Macrophage migration inhibitory factor (Mif), Mus musculus (entries 1 to 278 of 557)

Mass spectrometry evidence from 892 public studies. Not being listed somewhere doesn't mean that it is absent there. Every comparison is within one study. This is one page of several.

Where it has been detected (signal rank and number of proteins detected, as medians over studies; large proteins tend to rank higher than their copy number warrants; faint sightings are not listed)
- pancreatic epithelial cells; no. 6 of 5400 (1 study)
- pluripotent stem cells; no. 17 of 7000 (1 study)
- cardiac outflow tract; no. 17 of 6200 (1 study)
- 3T3-L1 adipocytes; no. 12 of 3000 (1 study)
- oocytes and preimplantation embryos; no. 16 of 2600 (1 study)
- pancreatic cancer cells; no. 32 of 7100 (1 study)
- neural stem cells; no. 29 of 4000 (3 studies, 28 to 330)
- hematopoietic progenitor cells; no. 43 of 6600 (1 study)
- γδT17 cells; no. 44 of 6100 (1 study)
- hepatoma cells; no. 53 of 8600 (1 study)
- BV-2 cells; no. 48 of 6000 (5 studies, 46 to 330)
- embryonic cerebral cortex; no. 48 of 6200 (2 studies, 34 to 63)
- Hoxb8 progenitor cells; no. 46 of 4800 (1 study)
- NCU10K cells; no. 40 of 3600 (1 study)
- CGR8 cells; no. 52 of 6000 (1 study)
- RAW264.7 cells; no. 42 of 3800 (6 studies, 10 to 740)
- T cells; no. 57 of 6100 (3 studies, 39 to 1900)
- MIN6 cells; no. 56 of 5600 (2 studies, 51 to 60)
- circle of Willis; no. 49 of 4000 (1 study)
- activated splenocytes; no. 56 of 5000 (1 study)
- stomach; no. 72 of 7700 (3 studies, 65 to 130)
- Hepa 1-6 cells; no. 68 of 6100 (2 studies, 26 to 110)
- immortalized bone marrow-derived macrophages; no. 66 of 4400 (5 studies, 8 to 1300)
- bone marrow-derived macrophages (Mus musculus with Mycobacterium avium); no. 48 of 2100 (1 study)
- CD4+ T cells; no. 85 of 6600 (8 studies, middle half 29 to 800)
- BMA3.1A7 cells; no. 78 of 5500 (1 study)
- mast cells; no. 88 of 6600 (1 study)
- activated T cells; no. 52 of 2300 (1 study)
- hypothalamus; no. 71 of 3900 (9 studies, middle half 47 to 86)
- cytotoxic T cells; no. 95 of 6600 (5 studies, 60 to 220)
- Neuro-2a cells; no. 86 of 5200 (4 studies, 61 to 310)
- IMG microglial cells; no. 100 of 7700 (2 studies, 71 to 140)
- blood progenitor cells; no. 110 of 8300 (1 study)
- forearm bone; no. 98 of 6400 (1 study)
- spleen T cells; no. 72 of 3300 (1 study)
- somatosensory cortex; no. 20 of 250 (1 study)
- calvarial osteoblasts; no. 89 of 4800 (1 study)
- AML cells; no. 96 of 5600 (1 study)
- Ba/F3 cells; no. 91 of 4900 (3 studies, 25 to 120)
- C2C12 myotubes; no. 86 of 3700 (4 studies, 35 to 120)
- intestinal crypts; no. 95 of 4100 (1 study)
- bone marrow inflammatory monocytes; no. 120 of 6700 (1 study)
- large intestine; no. 130 of 7300 (1 study)
- pelvis; no. 120 of 6100 (1 study)
- intestinal organoids; no. 100 of 4600 (3 studies, 33 to 780)
- intestinal juice; no. 32 of 360 (1 study)
- lung adenocarcinoma cells; no. 120 of 5500 (1 study)
- renal proximal tubule cells; no. 76 of 2000 (1 study)
- bone marrow stromal cells; no. 50 of 800 (1 study)
- dentate gyrus; no. 110 of 3800 (2 studies, 49 to 170)
- somites; no. 160 of 7500 (1 study)
- bEnd.3 cells; no. 130 of 5300 (2 studies, 49 to 220)
- marginal zone B cells; no. 130 of 4900 (1 study)
- splenic marginal zone B cells; no. 130 of 4900 (1 study)
- neocortex; no. 140 of 5100 (1 study)
- Hoxb8-derived macrophages; no. 140 of 5100 (2 studies, 27 to 250)
- pericytes; no. 140 of 5000 (1 study)
- CD8+ T cells; no. 160 of 6100 (14 studies, middle half 78 to 280)
- J774A.1 cells; no. 160 of 5900 (1 study)
- femur; no. 120 of 3700 (2 studies, 100 to 140)
- mixed forebrain culture; no. 120 of 3300 (1 study)
- embryonic stem cells; no. 150 of 4900 (26 studies, middle half 75 to 330)
- corpus callosum; no. 160 of 5100 (2 studies, 130 to 180)
- cortico-hippocampal neurons; no. 140 of 3800 (1 study)
- astrocytes; no. 190 of 6800 (2 studies, 120 to 250)
- kidney cortex; no. 92 of 1700 (1 study)
- Pfa1 embryonic fibroblasts; no. 99 of 1900 (1 study)
- retinal progenitor cells; no. 160 of 4700 (1 study)
- small cell lung cancer cells; no. 180 of 5700 (1 study)
- anterior presomitic mesoderm; no. 200 of 7500 (1 study)
- cortical neurons; no. 170 of 4900 (9 studies, middle half 98 to 400)
- neuroblastoma tumor; no. 220 of 8200 (2 studies, 85 to 350)
- calvaria; no. 160 of 4600 (1 study)
- LM3 cells; no. 190 of 5800 (1 study)
- reprogrammed hepatocytes; no. 150 of 3800 (1 study)
- C2C12 myoblasts; no. 100 of 1700 (1 study)
- jejunum; no. 190 of 5400 (3 studies, 66 to 670)
- spleen; no. 200 of 6300 (12 studies, middle half 170 to 720)
- AML12 cells; no. 170 of 4100 (3 studies, 160 to 360)
- fetal liver HSPCs; no. 170 of 3800 (1 study)
- mini-oocytes; no. 220 of 6000 (1 study)
- posterior presomitic mesoderm; no. 240 of 7400 (1 study)
- head; no. 220 of 5800 (1 study)
- testis; no. 210 of 5500 (8 studies, middle half 140 to 900)
- rectus femoris muscle; no. 150 of 2700 (1 study)
- gastruloids; no. 200 of 5000 (1 study)
- cortex; no. 170 of 3400 (4 studies, 59 to 750)
- gonadal white adipocytes; no. 260 of 7600 (1 study)
- cornea; no. 88 of 880 (1 study)
- MPC3 cells; no. 150 of 2500 (1 study)
- GT1-7 cells; no. 190 of 3700 (1 study)
- bone marrow-derived macrophages; no. 180 of 3500 (12 studies, middle half 84 to 560)
- frontal cortex; no. 200 of 4200 (3 studies, 73 to 890)
- saliva; no. 160 of 2700 (1 study)
- Pfa1 cells; no. 200 of 4100 (1 study)
- macrophages; no. 230 of 5500 (2 studies, 100 to 360)
- cochlea; no. 110 of 1300 (1 study)
- pancreatic islets; no. 240 of 5700 (6 studies, 57 to 2600)
- retina; no. 180 of 3100 (15 studies, middle half 80 to 720)
- LSK hematopoietic stem and progenitor cells; no. 130 of 1500 (1 study)
- brain; no. 230 of 5000 (43 studies, middle half 58 to 920)
- mammary tumor cells; no. 170 of 2800 (2 studies, 43 to 300)
- primary hepatocytes; no. 230 of 4900 (2 studies, 25 to 440)
- pancreatic beta cells; no. 170 of 2700 (2 studies, 89 to 260)
- ovary; no. 280 of 6900 (2 studies, 23 to 530)
- cornea (Mus musculus with Homo sapiens); no. 97 of 830 (1 study)
- embryonic fibroblasts; no. 240 of 4800 (26 studies, middle half 49 to 790)
- embryo; no. 260 of 5400 (2 studies, 170 to 340)
- small mesenteric artery; no. 110 of 1100 (1 study)
- intestinal epithelial cells; no. 300 of 7300 (1 study)
- NIH-3T3 cells; no. 230 of 4100 (10 studies, middle half 180 to 440)
- MEF cells; no. 260 of 5100 (1 study)
- MII oocytes; no. 220 of 3800 (4 studies, 140 to 740)
- gonadal adipose tissue; no. 290 of 6400 (1 study)
- preosteoclasts; no. 280 of 5600 (1 study)
- gastrocnemius muscle; no. 180 of 2300 (8 studies, middle half 150 to 330)
- cerebral cortex; no. 260 of 4800 (14 studies, middle half 92 to 570)
- striatum; no. 260 of 4600 (10 studies, middle half 180 to 540)
- muscle stem cells; no. 290 of 5900 (2 studies, 170 to 410)
- hippocampus; no. 240 of 4100 (47 studies, middle half 150 to 650)
- bone marrow; no. 200 of 2600 (5 studies, 160 to 640)
- microglia; no. 290 of 5600 (8 studies, middle half 150 to 570)
- peritoneal macrophages; no. 320 of 6800 (1 study)
- neural progenitor cells; no. 190 of 2400 (3 studies, 31 to 520)
- subcutaneous white adipose tissue; no. 300 of 6100 (3 studies, 300 to 310)
- monocytic MDSCs; no. 170 of 1900 (1 study)
- middle cerebral artery; no. 130 of 1100 (1 study)
- spinal cord; no. 230 of 3400 (4 studies, 44 to 780)
- soleus muscle; no. 230 of 3500 (8 studies, middle half 180 to 600)
- bone marrow pro/pre-B cells; no. 260 of 4200 (1 study)
- cerebellum; no. 230 of 3300 (12 studies, middle half 130 to 510)
- CT26 cells; no. 180 of 2100 (1 study)
- full-grown oocytes; no. 230 of 3200 (2 studies, 180 to 290)
- peripheral nerve; no. 220 of 2900 (1 study)
- cancer-associated fibroblasts; no. 310 of 5500 (1 study)
- nucleus accumbens; no. 180 of 1900 (3 studies, 160 to 780)
- ventral mesencephalon; no. 160 of 1500 (1 study)
- tibialis anterior muscle; no. 190 of 1900 (4 studies, 170 to 480)
- cortical cultures; no. 220 of 2700 (2 studies, 130 to 310)
- splenic CD4+ T cells; no. 180 of 1700 (1 study)
- cortical neurons (Mus musculus with West Nile virus); no. 300 of 4800 (1 study)
- prostate; no. 240 of 3100 (2 studies, 190 to 300)
- 2-cell embryo; no. 190 of 1800 (2 studies, 130 to 260)
- primary myoblasts; no. 320 of 5000 (2 studies, 6 to 630)
- skin; no. 230 of 2600 (4 studies, 70 to 440)
- Hoxb8-derived neutrophils; no. 280 of 3900 (1 study)
- Paneth cells; no. 310 of 4600 (1 study)
- quadriceps muscle; no. 260 of 3100 (3 studies, 160 to 650)
- hippocampal neurons; no. 400 of 7300 (2 studies, 340 to 470)
- left ventricle; no. 320 of 4700 (6 studies, 180 to 800)
- bone marrow neutrophils; no. 280 of 3400 (3 studies, 210 to 1100)
- RAW264.7 cells (Mus musculus with Streptococcus suis); no. 260 of 2800 (1 study)
- liver; no. 330 of 4800 (89 studies, middle half 130 to 1100)
- Paneth cells (Mus musculus with Salmonella enterica); no. 330 of 4600 (1 study)
- bone marrow-derived dendritic cells; no. 280 of 3200 (1 study)
- caudate putamen; no. 190 of 1500 (1 study)
- preMegE bone marrow progenitors; no. 320 of 4200 (1 study)
- thymus; no. 440 of 7800 (3 studies, 260 to 860)
- embryonic heart ventricle; no. 110 of 500 (1 study)
- 1-cell embryo; no. 230 of 2000 (2 studies, 150 to 300)
- cortical thymic epithelial cells; no. 280 of 2900 (1 study)
- C2C12 cells; no. 400 of 6100 (2 studies, 38 to 750)
- olfactory bulb; no. 370 of 5200 (2 studies, 71 to 660)
- triceps brachii muscle; no. 230 of 2000 (1 study)
- medial forebrain bundle; no. 200 of 1500 (1 study)
- cortical cultures (Mus musculus with Human alphaherpesvirus 1); no. 340 of 4100 (1 study)
- right ventricle; no. 360 of 4800 (4 studies, 160 to 540)
- kidney; no. 370 of 4800 (28 studies, middle half 100 to 560)
- Renca cells; no. 160 of 920 (1 study)
- granulosa cells; no. 300 of 3200 (1 study)
- forepaw; no. 320 of 3500 (1 study)
- neural retina; no. 430 of 6200 (2 studies, 30 to 830)
- small intestine; no. 430 of 6000 (2 studies, 300 to 550)
- blood plasma (Mus musculus with Candida albicans); no. 120 of 450 (1 study)
- hepatocytes; no. 340 of 3600 (6 studies, 31 to 3600)
- Th2 cells; no. 490 of 7200 (2 studies, 140 to 830)
- dorsal root ganglion; no. 540 of 8800 (2 studies, 340 to 740)
- suprachiasmatic nucleus; no. 220 of 1500 (1 study)
- iKras PDAC cells; no. 410 of 5100 (1 study)
- colon; no. 340 of 3400 (11 studies, middle half 260 to 1000)
- brain interstitial fluid; no. 130 of 510 (1 study)
- MutuDC cells; no. 500 of 6400 (1 study)
- metaphase II oocytes; no. 250 of 1600 (1 study)
- heart; no. 360 of 3400 (36 studies, middle half 210 to 670)
- skeletal muscle; no. 360 of 3200 (17 studies, middle half 170 to 1100)
- cone photoreceptors; no. 220 of 1100 (1 study)
- aorta; no. 390 of 3600 (5 studies, 220 to 760)
- primary neurons; no. 460 of 5000 (2 studies, 270 to 660)
- late 2-cell embryo; no. 480 of 5200 (2 studies, 380 to 570)
- lineage-negative bone marrow cells; no. 420 of 4000 (1 study)
- pancreatic cancer organoids; no. 490 of 5100 (1 study)
- heart left ventricle; no. 320 of 2200 (5 studies, 300 to 1100)
- EpH4 cells; no. 290 of 1800 (1 study)
- T-cell blasts; no. 450 of 4100 (1 study)
- motor cortex; no. 320 of 2100 (1 study)
- activated B cells; no. 610 of 7800 (2 studies, 250 to 980)
- right atrium; no. 520 of 5500 (2 studies, 440 to 620)
- RIL-175 cells; no. 310 of 1900 (1 study)
- brain endothelial cells; no. 470 of 4300 (5 studies, 140 to 1500)
- blastocyst; no. 470 of 4200 (5 studies, 460 to 1700)
- rod photoreceptors; no. 240 of 1100 (1 study)
- pre-B cells; no. 400 of 3000 (2 studies, 130 to 680)
- germinal vesicle oocytes; no. 450 of 3800 (2 studies, 350 to 550)
- lens; no. 420 of 3100 (2 studies, 280 to 560)
- preCFU-E bone marrow progenitors; no. 500 of 4400 (1 study)
- round spermatids; no. 590 of 6100 (2 studies, 250 to 930)
- hematopoietic stem cells; no. 300 of 1500 (3 studies, 280 to 1600)
- thalamus; no. 540 of 5200 (2 studies, 210 to 880)
- Purkinje cells; no. 400 of 2600 (1 study)
- late 1-cell embryo; no. 560 of 5200 (2 studies, 310 to 810)
- LLC cells; no. 590 of 5500 (1 study)
- lung; no. 600 of 5700 (18 studies, middle half 190 to 1700)
- left atrium; no. 600 of 5300 (2 studies, 500 to 700)
- dentate gyrus granule cell layer; no. 510 of 3700 (1 study)
- cerebrospinal fluid; no. 280 of 1100 (7 studies, 190 to 480)
- oocytes; no. 380 of 2000 (7 studies, 180 to 1900)
- 8-cell embryo; no. 380 of 1900 (4 studies, 200 to 950)
- lung tumor; no. 620 of 5000 (2 studies, 210 to 1000)
- sciatic nerve; no. 710 of 6400 (5 studies, 140 to 1600)
- glomeruli; no. 880 of 9700 (1 study)
- fibroblasts; no. 710 of 6400 (2 studies, 120 to 1300)
- lung fibroblasts; no. 760 of 7100 (1 study)
- tail tendon; no. 430 of 2300 (1 study)
- lymph node T cells; no. 760 of 7000 (1 study)
- 4-cell embryo; no. 380 of 1700 (4 studies, 140 to 790)
- hippocampal CA pyramidal cell layer; no. 560 of 3800 (1 study)
- spinal cord macrophages; no. 840 of 8400 (1 study)
- cultured microglia; no. 780 of 7000 (1 study)
- immortalized macrophages; no. 540 of 3400 (2 studies, 130 to 960)
- epididymal white adipose tissue; no. 650 of 4800 (5 studies, 220 to 1800)
- tear fluid; no. 340 of 1300 (2 studies, 110 to 570)
- leukemia stem cells; no. 730 of 6100 (2 studies, 500 to 960)
- osteoclasts; no. 560 of 3400 (1 study)
- back skin; no. 580 of 3600 (1 study)
- heart infarct border zone; no. 520 of 2900 (1 study)
- proximal colon; no. 760 of 5900 (1 study)
- ventral tegmental area; no. 580 of 3200 (1 study)
- kidney medullary cells; no. 660 of 4200 (1 study)
- bronchoalveolar lavage fluid; no. 340 of 1100 (1 study)
- brown adipose tissue; no. 700 of 4500 (8 studies, middle half 480 to 1300)
- distal colon; no. 820 of 6000 (1 study)
- spermatocytes; no. 900 of 7000 (1 study)
- Th17 cells; no. 730 of 4600 (2 studies, 75 to 1400)
- bone marrow myeloid cells; no. 190 of 300 (1 study)
- B16 cells; no. 810 of 5600 (1 study)
- kidney (Mus musculus with Mouse kidney parvovirus); no. 500 of 2100 (1 study)
- intestine; no. 860 of 6000 (4 studies, 160 to 3100)
- cardiomyocytes; no. 700 of 3900 (2 studies, 440 to 960)
- peritoneal exudate cells; no. 780 of 4700 (1 study)
- pancreas; no. 600 of 2700 (5 studies, 250 to 1900)
- naive CD4+ T cells; no. 560 of 2300 (2 studies, 270 to 840)
- cecum; no. 750 of 4200 (1 study)
- spermatogonia; no. 910 of 5900 (2 studies, 410 to 1400)
- muscle; no. 710 of 3500 (2 studies, 680 to 730)
- paw skin; no. 1000 of 6900 (2 studies, 930 to 1100)
- skin fibroblasts; no. 910 of 5400 (1 study)
- morula; no. 620 of 2400 (4 studies, 97 to 1100)
- ileum; no. 760 of 3600 (2 studies, 500 to 1000)
- colonic mucus; no. 510 of 1500 (1 study)
- splenic red pulp macrophages; no. 1100 of 6400 (1 study)
- hippocampal slice culture; no. 560 of 1800 (1 study)
- extensor digitorum longus muscle; no. 770 of 3400 (2 studies, 480 to 1100)
- MC3T3 cells; no. 300 of 480 (1 study)
- colon crypt stem cells; no. 540 of 1600 (1 study)
- mIMCD-3 cells; no. 960 of 5100 (2 studies, 600 to 1300)
- seminal vesicle; no. 320 of 560 (1 study)
- subcutaneous adipose tissue; no. 1100 of 6200 (2 studies, 410 to 1800)
- blood plasma; no. 430 of 960 (5 studies, 200 to 540)
- peritoneal mast cells; no. 970 of 4700 (1 study)
- pulmonary artery smooth muscle cells; no. 670 of 2200 (1 study)
- E0771 cells; no. 1100 of 6000 (1 study)
- TtT/GF cells; no. 650 of 2000 (1 study)
- small intestine epithelium; no. 950 of 4200 (2 studies, 580 to 1300)
- gonadal white adipose tissue; no. 480 of 1000 (1 study)
- lymph node fibroblastic reticular cells; no. 790 of 2800 (1 study)
- submandibular gland; no. 950 of 3900 (1 study)
- liver-recruited macrophages; no. 1000 of 4600 (1 study)
- reticulocytes; no. 760 of 2500 (1 study)